## PHD finger protein 19 (PHF19) in Homo sapiens

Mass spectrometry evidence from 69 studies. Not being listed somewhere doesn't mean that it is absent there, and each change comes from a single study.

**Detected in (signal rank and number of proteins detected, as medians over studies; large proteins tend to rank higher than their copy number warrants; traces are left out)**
* iPSC-derived neural stem cells (Homo sapiens with Zika virus) | rank 500 of 1500 (1 study)
* iPSC-derived neural stem cells | rank 580 of 1500 (1 study)
* iPSC-derived neural stem cells (Homo sapiens with Dengue virus) | rank 620 of 1500 (1 study)
* IMR-90 cells | rank 3500 of 8100 (1 study)
* SUM159PT cells | rank 3100 of 6400 (1 study)
* LM2 cells | rank 3400 of 7400 (1 study)
* CD4+ T cells | rank 3600 of 7700 (2 studies, 1700 to 5500)
* 1321N1 cells | rank 4300 of 11000 (1 study)
* germinal vesicle oocytes | rank 3500 of 6000 (1 study)
* MelJuSo cells | rank 3700 of 6700 (1 study)
* OPM-2 cells | rank 4200 of 8100 (1 study)
* A375 cells | rank 4300 of 8500 (2 studies, 4000 to 4700)
* K562 cells | rank 4000 of 7000 (9 studies, middle half 3700 to 4300)
* DAOY cells | rank 4000 of 7000 (1 study)
* MIA PaCa-2 cells | rank 4200 of 7400 (2 studies, 3800 to 4700)
* SH-SY5Y cells | rank 4600 of 8400 (1 study)
* OVCAR-8 cells | rank 4200 of 6600 (1 study)
* LP-1 cells | rank 4700 of 8100 (1 study)
* H460 cells | rank 4200 of 6500 (1 study)
* BLM cells | rank 4600 of 7700 (1 study)
* fibroblasts | rank 4600 of 7600 (1 study)
* MDA-MB-231 cells | rank 4700 of 7700 (3 studies, 3400 to 6000)
* Jurkat cells | rank 4900 of 7700 (3 studies, 4900 to 6100)
* HepG2 cells | rank 5100 of 8200 (1 study)
* lymphoma cell lines | rank 5400 of 9100 (1 study)
* 1BR3-hTERT cells | rank 4900 of 7400 (1 study)
* Merkel cell carcinoma xenograft tumor (Homo sapiens with Mus musculus) | rank 6000 of 11000 (1 study)
* SK-MEL-2 cells | rank 5300 of 8000 (1 study)
* Huh7 cells | rank 6100 of 11000 (1 study)
* SK-MEL-28 cells | rank 6200 of 11000 (1 study)
* HCT116 cells | rank 6000 of 9900 (2 studies, 5200 to 6700)
* NCI-H2030 cells | rank 5500 of 7900 (1 study)
* JJN-3 cells | rank 5700 of 8400 (1 study)
* HT-1080 cells | rank 5600 of 8200 (1 study)
* D283 Med cells | rank 6100 of 9600 (1 study)
* NCI-H929 cells | rank 5800 of 8500 (1 study)
* NALM-6 cells | rank 5700 of 8100 (1 study)
* HEK293 cells | rank 6300 of 9900 (2 studies, 5600 to 7000)
* MDA-MB-468 cells | rank 7400 of 11000 (1 study)

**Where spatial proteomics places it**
* nucleus | NCI-H2009 cells, NCI-H727 cells

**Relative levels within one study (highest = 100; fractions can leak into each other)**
* BT-549 cells 100, HCC1937 cells 88, HCC1954 cells 76, MCF7 cells 68, down to SK-BR-3 cells 43
* BT-549 cells 100, MDA-MB-231 cells 84, SUM185PE cells 74, HCC1599 cells 74, down to MDA-MB-453 cells 55
* RPE1 cells 100, HCT116 cells 63, U2OS cells 38, HEK293T cells 34
* K562 cells 100, MOLM-16 cells 62, NOMO-1 cells 42

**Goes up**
* EBV infection (2 days) vs uninfected, in primary B cells isolated from human peripheral blood and cultured: 2× (n=3)
* EBV infection (4 days) vs uninfected, in primary B cells isolated from human peripheral blood and cultured: 5.8× (n=3)
* EBV infection (7 days) vs uninfected, in primary B cells isolated from human peripheral blood and cultured: 4.6× (n=3)
* EBV infection (14 days) vs uninfected, in primary B cells isolated from human peripheral blood and cultured: 4.4× (n=3)
* EBV infection (28 days) vs uninfected, in primary B cells isolated from human peripheral blood and cultured: 4.2× (n=3)
* Torin plus CK2 inhibitor vs Torin alone, in cultured human cells (FamC set): 1.4× (n=4)
* CB039 (24 h) vs DMSO, in human HCT-116 colon cancer cells: 1.9× (n=4)
* chronic BRAF-inhibitor resistant vs parental, both DMSO-treated, in human K029A melanoma cells: 2.3× (n=3)
* large cell neuroendocrine carcinoma vs adenocarcinoma, in early-stage non-small cell lung cancer tumours: 1.4× (n=10)
* JNJ-64619178 plus indisulam (96 h) vs DMSO, in human PSN1 pancreatic cancer cells: 1.6× (n=8)
* prostratin vs untreated, in human U1 promonocytic cells latently infected with HIV-1: 1.3× (n=3)

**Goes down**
* 6 Gy irradiation (48 h) vs untreated, in PBRM1 knockout cells, in human 1BR3-hTERT immortalized fibroblasts: 3.6× (n=2)
* vemurafenib (24 h) vs untreated, in human A375 melanoma cells: quantified only in untreated (n=3)
* riboflavin-deficient vs 1 µM riboflavin medium, 96 h, in human A375 melanoma cells: 2.1× (n=5)
* riboflavin-deficient vs 1 µM riboflavin medium, 144 h, in human A375 melanoma cells: quantified only in riboflavin 144 h (n=5)
* gefitinib (48 h) vs untreated, both with control siRNA, in human A431 epidermoid carcinoma cells: 1.4× (n=3)
* covalent PIN1 inhibitor CL41 vs DMSO, in cultured human cells: 1.7× (n=2)
* covalent PIN1 inhibitor CL71 vs DMSO, in cultured human cells: 1.9× (n=2)
* 5 µM FRB56 vs untreated, in patient-derived GNS166 glioma stem cells cultured as adherent neural stem cell cultures: quantified only in Control (n=4)
* gefitinib-resistant HCC827/GR vs parental HCC827, in human HCC827 lung adenocarcinoma cells: quantified only in HCC827 parental (n=3)
* doxycycline-induced SPG7 E409Q vs uninduced (DMSO), in human HEK cells with inducible His-tagged SPG7: 1.8× (n=5)
* MVA infection (12 h) vs mock-infected, in human HFFF-TERT telomerase-immortalised foreskin fibroblasts: 1.9× (n=2)
* MVA infection (18 h) vs mock-infected, in human HFFF-TERT telomerase-immortalised foreskin fibroblasts: 2.4× (n=2)
* MVA infection with cytosine arabinoside (18 h) vs mock-infected, in human HFFF-TERT telomerase-immortalised foreskin fibroblasts: 3× (n=2)
* replicative senescent vs proliferative, both ATP-supplemented, in NP-40-insoluble fraction of human IMR90 lung fibroblasts: 4.1× (n=4)
* replicative senescent vs proliferative, in total lysate of human IMR90 lung fibroblasts: quantified only in Proliferative (n=4)
* Inflachromene (5 days) vs untreated, in proliferative early-passage human IMR90 lung fibroblasts: quantified only in untreated (n=3)
* DMAG-17 (3 days) vs untreated, in proliferative early-passage human IMR90 lung fibroblasts: 2.1× (n=3)
* replicative senescence vs proliferative cells, in human IMR90 lung fibroblasts: 2.4× (n=4)
* replicative senescence vs proliferative, in human IMR90 lung fibroblasts: 1.5× (n=4)
* LIN28A overexpression vs empty vector, in human K562 cells stably transduced with a lentiviral vector: 1.3× (n=3)
* palbociclib (7 days) vs DMSO, in serum-containing medium, in human MDA-MB-231 breast cancer cells: 2.4× (n=2)
* palbociclib (7 days) vs DMSO, serum-free medium for the last 24 h, in human MDA-MB-231 breast cancer cells: 2.2× (n=3)
* WEHI-092 (10 µM, 24 h) vs DMSO, in human MDA-MB-231 breast cancer cells: 1.6× (n=5)
* WEHI-092 (10 µM, 24 h) vs DMSO, in human MDA-MB-231 breast cancer cells: 1.6× (n=4)
* WEHI-092 (6 h) vs DMSO, in human MDA-MB-231 breast cancer cells: 1.5× (n=5)
* WEHI-092 (24 h) vs DMSO, in human MDA-MB-231 breast cancer cells: 1.6× (n=5)
* palbociclib (24 h) vs DMSO, in human MM.1S multiple myeloma cells: 1.7× (n=2)
* YKL-06-102 (24 h) vs DMSO, in human MM.1S multiple myeloma cells: 1.4× (n=2)
* IFN-γ (48 h) vs no IFN-γ, both with negative control siRNA, in human NCI-H1944 lung adenocarcinoma cells: 1.7× (n=3)
* IFN-γ (48 h) vs no IFN-γ, both with PTP4A1 siRNA, in human NCI-H1944 lung adenocarcinoma cells: 1.5× (n=3)
* compound T (48 h) vs DMSO, in human NCI-H660 cells: 1.9× (n=3)
* doxycycline-induced CDS2 knockout vs DMSO vehicle, in human OMM2.5 uveal melanoma cells expressing Cas9 with a doxycycline-inducible CDS2 sgRNA: 1.7× (n=3)
* RMC-7977 (24 h) vs DMSO, in human PANC-1 pancreatic cancer cells: 1.6× (n=3)
* RMC-7977 (168 h) vs DMSO, in human PANC-1 pancreatic cancer cells: 3.3× (n=3)
* 5 uM brequinar (7 days) vs DMSO, in human PaTu-8902 pancreatic cancer cells: 1.4× (n=3)
* compound T (48 h) vs DMSO, in human PC3 cells: quantified only in PC3 DMSO (n=3)
* differentiation for 10 days vs undifferentiated, wild type, in human SH-SY5Y neuroblastoma cells: 1.5× (n=3)
* acidic pH 6.4 vs pH 7.4, both in hypoxia, in human SW1222 colorectal cancer cells: 2.1× (n=3)

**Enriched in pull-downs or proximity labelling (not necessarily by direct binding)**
* EZH2 pull-down vs IgG control, in anti-EZH2 pull-downs from human DIPG007 diffuse midline glioma cells vs anti-IgG control pull-downs from human DIPG007 diffuse midline glioma cells: quantified only in EZH2 IP (n=3)
* EED pull-down vs IgG control, cycling cells, in anti-EED pull-downs from human fibroblasts vs anti-IgG pull-downs from human fibroblasts: quantified only in Cycling EED (n=3)
* EZH1 pull-down vs IgG control, cycling cells, in anti-EZH1 pull-downs from human fibroblasts vs anti-IgG pull-downs from human fibroblasts: quantified only in Cycling EZH1 (n=3)
* EZH1 pull-down vs IgG control, quiescent cells, in anti-EZH1 pull-downs from human fibroblasts vs anti-IgG pull-downs from human fibroblasts: quantified only in Quiescent EZH1 (n=3)
* EPOP wild-type pull-down vs GFP alone, in anti-FLAG pull-downs from human HEK293 cells stably expressing FLAG-HA-EPOP vs anti-FLAG pull-downs from human HEK293 cells stably expressing FLAG-HA-GFP: quantified only in EPOP WT (n=4)
* EPOP L40A pull-down vs GFP alone, in anti-FLAG pull-downs from human HEK293 cells stably expressing FLAG-HA-EPOP vs anti-FLAG pull-downs from human HEK293 cells stably expressing FLAG-HA-GFP: quantified only in EPOP L40A (n=4)
* EZH2 ProtA-TurboID vs IgG control, after DMSO, in human NCI-H69 small cell lung cancer cells: 67× (n=3)
* Flag-EZH2 pull-down vs untagged control, wild-type cells, in anti-FLAG pull-downs from nuclear extracts of human U2OS cells: quantified only in EZH2-Flag WT (n=3)

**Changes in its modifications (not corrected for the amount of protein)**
* K554 acetylation (Q5T6S3): MS-275 (3 µM, 24 h) vs untreated, in human HAP1 cells: 1.4× lower (n=3)